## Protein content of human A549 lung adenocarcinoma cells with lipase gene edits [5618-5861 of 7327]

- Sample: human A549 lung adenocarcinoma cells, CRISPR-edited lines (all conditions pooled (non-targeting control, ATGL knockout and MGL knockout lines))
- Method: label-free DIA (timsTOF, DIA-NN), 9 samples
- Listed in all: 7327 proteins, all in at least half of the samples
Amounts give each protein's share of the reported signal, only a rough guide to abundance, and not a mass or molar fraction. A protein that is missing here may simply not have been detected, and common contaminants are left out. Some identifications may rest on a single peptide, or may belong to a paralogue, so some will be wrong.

5618. PRR12 (Proline-rich protein 12); 12 ppm
5619. F8A1 (40-kDa huntingtin-associated protein); 12 ppm, seen in 8 of 9
5620. MAP2 (Microtubule-associated protein 2); 12 ppm
5621. AGGF1 (Angiogenic factor with G patch and FHA domains 1); 12 ppm
5622. TPP1 (Tripeptidyl-peptidase 1); 12 ppm
5623. PAXIP1 (PAX-interacting protein 1); 12 ppm
5624. ALDH1L2 (Mitochondrial 10-formyltetrahydrofolate dehydrogenase); 12 ppm, seen in 8 of 9
5625. UBE2J1 (Ubiquitin-conjugating enzyme E2 J1); 12 ppm
5626. SLC25A17 (Peroxisomal membrane protein PMP34); 12 ppm, seen in 8 of 9
5627. CTNNA2 (Catenin alpha-2); 12 ppm, seen in 7 of 9
5628. NLRX1 (NLR family member X1); 12 ppm
5629. C1orf174 (UPF0688 protein C1orf174); 12 ppm
5630. GGACT (Gamma-glutamylaminecyclotransferase); 12 ppm
5631. TUBGCP5 (Gamma-tubulin complex component 5); 12 ppm
5632. NFIB (Nuclear factor 1 B-type); 12 ppm, seen in 6 of 9
5633. TSC2 (Tuberin); 12 ppm
5634. SASS6 (Spindle assembly abnormal protein 6 homolog); 12 ppm, seen in 8 of 9
5635. OSTM1 (Osteopetrosis-associated transmembrane protein 1); 12 ppm, seen in 8 of 9
5636. TLCD4 (TLC domain-containing protein 4); 12 ppm
5637. OGFOD3 (2-oxoglutarate and iron-dependent oxygenase domain-containing protein 3); 12 ppm
5638. TAF5 (Transcription initiation factor TFIID subunit 5); 12 ppm
5639. AP4M1 (AP-4 complex subunit mu-1); 12 ppm
5640. PLBD2 (Putative phospholipase B-like 2); 12 ppm
5641. CTU1 (Cytoplasmic tRNA 2-thiolation protein 1); 12 ppm
5642. UBR3 (E3 ubiquitin-protein ligase UBR3); 12 ppm
5643. ZNF512B (Zinc finger protein 512B); 12 ppm
5644. MRPL33 (Large ribosomal subunit protein bL33m); 12 ppm
5645. RBSN (Rabenosyn-5); 12 ppm
5646. PAIP2 (Polyadenylate-binding protein-interacting protein 2); 12 ppm, seen in 5 of 9
5647. SUMF1 (Formylglycine-generating enzyme); 12 ppm
5648. RFX7 (DNA-binding protein RFX7); 12 ppm
5649. BCKDHB (2-oxoisovalerate dehydrogenase subunit beta, mitochondrial); 12 ppm, seen in 8 of 9
5650. SCEL (Sciellin); 12 ppm, seen in 7 of 9
5651. CNOT11 (CCR4-NOT transcription complex subunit 11); 12 ppm
5652. EIF4ENIF1 (Eukaryotic translation initiation factor 4E transporter); 12 ppm
5653. NCBP2AS2 (Protein NCBP2AS2); 12 ppm, seen in 8 of 9
5654. MCUB (Calcium uniporter regulatory subunit MCUb, mitochondrial); 12 ppm
5655. FTL (Ferritin light chain); 12 ppm, seen in 6 of 9
5656. STARD7 (StAR-related lipid transfer protein 7, mitochondrial); 12 ppm
5657. RBL1 (Retinoblastoma-like protein 1); 12 ppm
5658. ID3 (DNA-binding protein inhibitor ID-3); 12 ppm
5659. TNFRSF12A (Tumor necrosis factor receptor superfamily member 12A); 12 ppm, seen in 6 of 9
5660. NMI (N-myc-interactor); 12 ppm
5661. PHF19 (PHD finger protein 19); 12 ppm
5662. RHBDD1 (Rhomboid-related protein 4); 12 ppm, seen in 6 of 9
5663. MED14 (Mediator of RNA polymerase II transcription subunit 14); 12 ppm
5664. TBC1D22A (TBC1 domain family member 22A); 12 ppm, seen in 8 of 9
5665. DCUN1D3 (DCN1-like protein 3); 12 ppm
5666. OSGEPL1 (tRNA N6-adenosine threonylcarbamoyltransferase, mitochondrial); 12 ppm, seen in 8 of 9
5667. NR1H2 (Oxysterols receptor LXR-beta); 12 ppm
5668. TBC1D20 (TBC1 domain family member 20); 12 ppm
5669. NSRP1 (Nuclear speckle splicing regulatory protein 1); 12 ppm
5670. ACAD11 (Acyl-CoA dehydrogenase family member 11); 12 ppm, seen in 8 of 9
5671. EPB41L5 (Band 4.1-like protein 5); 12 ppm
5672. TRIM32 (E3 ubiquitin-protein ligase TRIM32); 12 ppm
5673. PRMT7 (Protein arginine N-methyltransferase 7); 12 ppm, seen in 8 of 9
5674. TLK1 (Serine/threonine-protein kinase tousled-like 1); 12 ppm
5675. FKBP7 (Peptidyl-prolyl cis-trans isomerase FKBP7); 12 ppm
5676. RIOK2 (Serine/threonine-protein kinase RIO2); 12 ppm
5677. SIVA1 (Apoptosis regulatory protein Siva); 12 ppm, seen in 7 of 9
5678. SDHAF3 (Succinate dehydrogenase assembly factor 3, mitochondrial); 12 ppm, seen in 8 of 9
5679. RREB1 (Ras-responsive element-binding protein 1); 12 ppm
5680. CCDC14 (Coiled-coil domain-containing protein 14); 12 ppm
5681. CDYL (Chromodomain Y-like protein); 12 ppm
5682. DMXL2 (DmX-like protein 2); 12 ppm
5683. ZFAND2B (AN1-type zinc finger protein 2B); 12 ppm, seen in 6 of 9
5684. TXNL4B (Thioredoxin-like protein 4B); 12 ppm
5685. GPR39 (G-protein coupled receptor 39); 12 ppm, seen in 8 of 9
5686. CASP6 (Caspase-6); 12 ppm, seen in 8 of 9
5687. LOXL2 (Lysyl oxidase homolog 2); 12 ppm
5688. AZI2 (5-azacytidine-induced protein 2); 12 ppm
5689. WWTR1 (WW domain-containing transcription regulator protein 1); 11 ppm
5690. DOCK6 (Dedicator of cytokinesis protein 6); 11 ppm, seen in 8 of 9
5691. UPRT (Uracil phosphoribosyltransferase homolog); 11 ppm
5692. TSC22D4 (TSC22 domain family protein 4); 11 ppm
5693. HELZ (Probable helicase with zinc finger domain); 11 ppm
5694. VARS2 (Valine--tRNA ligase, mitochondrial); 11 ppm
5695. PPP2R1B (Serine/threonine-protein phosphatase 2A 65 kDa regulatory subunit A beta isoform); 11 ppm
5696. TTI2 (TELO2-interacting protein 2); 11 ppm
5697. RMC1 (Regulator of MON1-CCZ1 complex); 11 ppm, seen in 8 of 9
5698. MAP4K3 (Mitogen-activated protein kinase kinase kinase kinase 3); 11 ppm
5699. EEF1AKMT4-ECE2 (EEF1AKMT4-ECE2 readthrough transcript protein); 11 ppm
5700. PHF12 (PHD finger protein 12); 11 ppm
5701. ZNF446 (Zinc finger protein 446); 11 ppm
5702. SNX19 (Sorting nexin-19); 11 ppm, seen in 8 of 9
5703. ATP13A3 (Polyamine-transporting ATPase 13A3); 11 ppm
5704. EIF2AK4 (eIF-2-alpha kinase GCN2); 11 ppm
5705. SLC38A1 (Sodium-coupled neutral amino acid symporter 1); 11 ppm, seen in 7 of 9
5706. RASSF7 (Ras association domain-containing protein 7); 11 ppm
5707. RERE (Arginine-glutamic acid dipeptide repeats protein); 11 ppm, seen in 8 of 9
5708. CRTC3 (CREB-regulated transcription coactivator 3); 11 ppm
5709. ANAPC10 (Anaphase-promoting complex subunit 10); 11 ppm
5710. B4GALT7 (Beta-1,4-galactosyltransferase 7); 11 ppm, seen in 8 of 9
5711. PIP4P1 (Type 1 phosphatidylinositol 4,5-bisphosphate 4-phosphatase); 11 ppm
5712. RIGI (Antiviral innate immune response receptor RIG-I); 11 ppm
5713. TYW5 (tRNA wybutosine-synthesizing protein 5); 11 ppm, seen in 7 of 9
5714. ICMT (Protein-S-isoprenylcysteine O-methyltransferase); 11 ppm, seen in 8 of 9
5715. RBM15B (Putative RNA-binding protein 15B); 11 ppm
5716. OBSL1 (Obscurin-like protein 1); 11 ppm
5717. GOLT1B (Vesicle transport protein GOT1B); 11 ppm
5718. TAF8 (Transcription initiation factor TFIID subunit 8); 11 ppm
5719. ZNF384 (Zinc finger protein 384); 11 ppm
5720. CCNY (Cyclin-Y); 11 ppm, seen in 8 of 9
5721. ARL4C (ADP-ribosylation factor-like protein 4C); 11 ppm, seen in 7 of 9
5722. ZCCHC17 (Zinc finger CCHC domain-containing protein 17); 11 ppm
5723. ATP2A3 (Sarcoplasmic/endoplasmic reticulum calcium ATPase 3); 11 ppm, seen in 7 of 9
5724. EPB41 (Protein 4.1); 11 ppm
5725. WARS2 (Tryptophan--tRNA ligase, mitochondrial); 11 ppm
5726. NCK2 (Cytoplasmic protein NCK2); 11 ppm
5727. MYL6B (Myosin light chain 6B); 11 ppm
5728. PRUNE1 (Exopolyphosphatase PRUNE1); 11 ppm, seen in 8 of 9
5729. PPP1R9A (Neurabin-1); 11 ppm
5730. GRK6 (G protein-coupled receptor kinase 6); 11 ppm
5731. CRLS1 (Cardiolipin synthase (CMP-forming)); 11 ppm
5732. DPP8 (Dipeptidyl peptidase 8); 11 ppm
5733. NCOA2 (Nuclear receptor coactivator 2); 11 ppm
5734. SPP1 (Osteopontin); 11 ppm, seen in 7 of 9
5735. CENPS (Centromere protein S); 11 ppm
5736. TAMM41 (Phosphatidate cytidylyltransferase, mitochondrial); 11 ppm, seen in 7 of 9
5737. GPN3 (GPN-loop GTPase 3); 11 ppm
5738. FAM8A1 (Protein FAM8A1); 11 ppm
5739. MMS22L (Protein MMS22-like); 11 ppm, seen in 7 of 9
5740. PIAS4 (E3 SUMO-protein ligase PIAS4); 11 ppm
5741. DVL1/DVL1P1 (Segment polarity protein dishevelled homolog DVL-1); 11 ppm
5742. SEC14L4 (SEC14-like protein 4); 11 ppm
5743. TAB2 (TGF-beta-activated kinase 1 and MAP3K7-binding protein 2); 11 ppm
5744. BET1L (BET1-like protein); 11 ppm
5745. NCALD (Neurocalcin-delta); 11 ppm
5746. NTRK3 (NT-3 growth factor receptor); 11 ppm, seen in 8 of 9
5747. CYREN (Cell cycle regulator of non-homologous end joining); 11 ppm
5748. HAUS2 (HAUS augmin-like complex subunit 2); 11 ppm, seen in 8 of 9
5749. IFT70A (Intraflagellar transport protein 70A); 11 ppm
5750. STK25 (Serine/threonine-protein kinase 25); 11 ppm, seen in 7 of 9
5751. ENTPD6 (Ectonucleoside triphosphate diphosphohydrolase 6); 11 ppm, seen in 8 of 9
5752. ZBTB1 (Zinc finger and BTB domain-containing protein 1); 11 ppm, seen in 8 of 9
5753. BOLA3 (BolA-like protein 3); 11 ppm
5754. FIZ1 (Flt3-interacting zinc finger protein 1); 11 ppm, seen in 8 of 9
5755. PHLDA3 (Pleckstrin homology-like domain family A member 3); 11 ppm
5756. SGMS1 (Phosphatidylcholine:ceramide cholinephosphotransferase 1); 11 ppm, seen in 8 of 9
5757. PSMG3 (Proteasome assembly chaperone 3); 11 ppm, seen in 7 of 9
5758. SFRP1 (Secreted frizzled-related protein 1); 11 ppm, seen in 8 of 9
5759. SNX33 (Sorting nexin-33); 11 ppm, seen in 8 of 9
5760. RPAP1 (RNA polymerase II-associated protein 1); 11 ppm
5761. MAFG (Transcription factor MafG); 11 ppm
5762. F8 (Coagulation factor VIII); 11 ppm, seen in 7 of 9
5763. SLC25A14 (Brain mitochondrial carrier protein 1); 11 ppm
5764. ISG20 (Interferon-stimulated gene 20 kDa protein); 11 ppm
5765. FILIP1 (Filamin-A-interacting protein 1); 11 ppm
5766. APOOL (MICOS complex subunit MIC27); 11 ppm
5767. DTX2 (Probable E3 ubiquitin-protein ligase DTX2); 11 ppm
5768. DDAH1 (N(G),N(G)-dimethylarginine dimethylaminohydrolase 1); 11 ppm
5769. WDR35 (WD repeat-containing protein 35); 11 ppm, seen in 8 of 9
5770. ZFAND1 (AN1-type zinc finger protein 1); 11 ppm
5771. DHRS11 (Dehydrogenase/reductase SDR family member 11); 11 ppm
5772. GPATCH8 (G patch domain-containing protein 8); 11 ppm
5773. AMDHD2 (N-acetylglucosamine-6-phosphate deacetylase); 11 ppm
5774. OTUD5 (OTU domain-containing protein 5); 11 ppm
5775. SCRN3 (Secernin-3); 11 ppm
5776. RNF169 (E3 ubiquitin-protein ligase RNF169); 11 ppm
5777. MEGF9 (Multiple epidermal growth factor-like domains protein 9); 11 ppm
5778. NAB1 (NGFI-A-binding protein 1); 11 ppm
5779. PCED1B (PC-esterase domain-containing protein 1B); 11 ppm, seen in 7 of 9
5780. MBLAC2 (Acyl-coenzyme A thioesterase MBLAC2); 11 ppm
5781. CCNYL1 (Cyclin-Y-like protein 1); 11 ppm
5782. ABCB8 (Mitochondrial potassium channel ATP-binding subunit); 11 ppm
5783. POGLUT3 (Protein O-glucosyltransferase 3); 11 ppm, seen in 8 of 9
5784. PCBP3 (Poly(rC)-binding protein 3); 11 ppm, seen in 8 of 9
5785. ULK3 (Serine/threonine-protein kinase ULK3); 11 ppm
5786. KDM4A (Lysine-specific demethylase 4A); 11 ppm
5787. SCOC (Short coiled-coil protein); 11 ppm
5788. SERINC1 (Serine incorporator 1); 11 ppm
5789. GDAP2 (Ganglioside-induced differentiation-associated protein 2); 11 ppm
5790. IFT43 (Intraflagellar transport protein 43 homolog); 11 ppm
5791. RABAC1 (Prenylated Rab acceptor protein 1); 11 ppm
5792. BLTP3A (Bridge-like lipid transfer protein family member 3A); 11 ppm
5793. SLC39A6 (Zinc transporter ZIP6); 11 ppm
5794. GPATCH2 (G patch domain-containing protein 2); 11 ppm
5795. BCL7C (B-cell CLL/lymphoma 7 protein family member C); 11 ppm, seen in 8 of 9
5796. FAM168B (Myelin-associated neurite-outgrowth inhibitor); 11 ppm, seen in 7 of 9
5797. CIAO2B (Cytosolic iron-sulfur assembly component 2B); 11 ppm, seen in 6 of 9
5798. CNOT4 (CCR4-NOT transcription complex subunit 4); 11 ppm
5799. ZBTB10 (Zinc finger and BTB domain-containing protein 10); 11 ppm, seen in 8 of 9
5800. MAEA (E3 ubiquitin-protein transferase MAEA); 11 ppm
5801. RAB6D/RAB6C (Ras-related protein Rab-6D); 11 ppm, seen in 7 of 9
5802. STX16 (Syntaxin-16); 11 ppm, seen in 8 of 9
5803. WDR91 (WD repeat-containing protein 91); 11 ppm
5804. CHSY1 (Chondroitin sulfate synthase 1); 11 ppm, seen in 7 of 9
5805. ARHGAP29 (Rho GTPase-activating protein 29); 11 ppm
5806. SLC35E1 (Solute carrier family 35 member E1); 11 ppm
5807. KIF20B (Kinesin-like protein KIF20B); 11 ppm
5808. ERI3 (ERI1 exoribonuclease 3); 11 ppm, seen in 7 of 9
5809. SACS (Sacsin); 11 ppm
5810. SMOX (Spermine oxidase); 11 ppm
5811. ABL2 (Tyrosine-protein kinase ABL2); 11 ppm
5812. WDR7 (WD repeat-containing protein 7); 11 ppm
5813. P3H4 (Endoplasmic reticulum protein SC65); 11 ppm
5814. PPM1H (Protein phosphatase 1H); 11 ppm
5815. PIK3C2B (Phosphatidylinositol 4-phosphate 3-kinase C2 domain-containing subunit beta); 11 ppm
5816. SLC19A1 (Reduced folate transporter); 11 ppm
5817. ZNF507 (Zinc finger protein 507); 11 ppm
5818. C1QTNF3 (Complement C1q tumor necrosis factor-related protein 3); 11 ppm, seen in 8 of 9
5819. FAM111A (Serine protease FAM111A); 11 ppm
5820. RPP30 (Ribonuclease P protein subunit p30); 11 ppm
5821. ALMS1 (Centrosome-associated protein ALMS1); 11 ppm
5822. SLC25A19 (Mitochondrial thiamine pyrophosphate carrier); 11 ppm, seen in 8 of 9
5823. TGFBR1 (TGF-beta receptor type-1); 11 ppm, seen in 8 of 9
5824. MAN1A2 (Mannosyl-oligosaccharide 1,2-alpha-mannosidase IB); 11 ppm
5825. TBPL1 (TATA box-binding protein-like 1); 11 ppm
5826. FBXW9 (F-box/WD repeat-containing protein 9); 11 ppm, seen in 7 of 9
5827. LIN37 (Protein lin-37 homolog); 11 ppm
5828. PEX16 (Peroxisomal membrane protein PEX16); 11 ppm, seen in 8 of 9
5829. SLC38A7 (Sodium-coupled neutral amino acid transporter 7); 11 ppm
5830. UHRF2 (E3 ubiquitin-protein ligase UHRF2); 11 ppm
5831. OSBPL10 (Oxysterol-binding protein-related protein 10); 11 ppm
5832. FAM171A1 (Protein FAM171A1); 11 ppm, seen in 7 of 9
5833. CDCP1 (CUB domain-containing protein 1); 11 ppm
5834. BCAR3 (Breast cancer anti-estrogen resistance protein 3); 11 ppm
5835. EYA3 (Protein phosphatase EYA3); 11 ppm
5836. CRTC1 (CREB-regulated transcription coactivator 1); 11 ppm
5837. RIN2 (Ras and Rab interactor 2); 11 ppm
5838. PRKAR1B (cAMP-dependent protein kinase type I-beta regulatory subunit); 11 ppm
5839. MASTL (Serine/threonine-protein kinase greatwall); 11 ppm
5840. NUDT14 (Uridine diphosphate glucose pyrophosphatase NUDT14); 11 ppm, seen in 8 of 9
5841. TUBGCP4 (Gamma-tubulin complex component 4); 11 ppm
5842. MLST8 (Target of rapamycin complex subunit LST8); 11 ppm
5843. C5orf24 (UPF0461 protein C5orf24); 11 ppm
5844. SLFN11 (Schlafen family member 11); 11 ppm
5845. DAB2IP (Disabled homolog 2-interacting protein); 11 ppm, seen in 8 of 9
5846. LRRC8E (Volume-regulated anion channel subunit LRRC8E); 11 ppm, seen in 7 of 9
5847. TRIM38 (E3 ubiquitin-protein ligase TRIM38); 11 ppm, seen in 8 of 9
5848. HEMK2 (Methyltransferase HEMK2); 11 ppm
5849. CDAN1 (Codanin-1); 11 ppm, seen in 8 of 9
5850. TBC1D10A (TBC1 domain family member 10A); 11 ppm
5851. ANTKMT (Adenine nucleotide translocase lysine N-methyltransferase); 11 ppm, seen in 8 of 9
5852. TMEM259 (Membralin); 11 ppm, seen in 8 of 9
5853. FBXO45 (F-box/SPRY domain-containing protein 1); 11 ppm, seen in 8 of 9
5854. ZFYVE26 (Zinc finger FYVE domain-containing protein 26); 11 ppm
5855. LIAT1 (Protein LIAT1); 11 ppm
5856. MKRN2 (E3 ubiquitin-protein ligase makorin-2); 11 ppm, seen in 8 of 9
5857. STX18 (Syntaxin-18); 11 ppm
5858. SMARCAL1 (SWI/SNF-related matrix-associated actin-dependent regulator of chromatin subfamily A-like protein 1); 11 ppm
5859. ANKIB1 (Ankyrin repeat and IBR domain-containing protein 1); 11 ppm
5860. HYCC1 (Hyccin); 11 ppm, seen in 8 of 9
5861. MBLAC1 (Metallo-beta-lactamase domain-containing protein 1); 11 ppm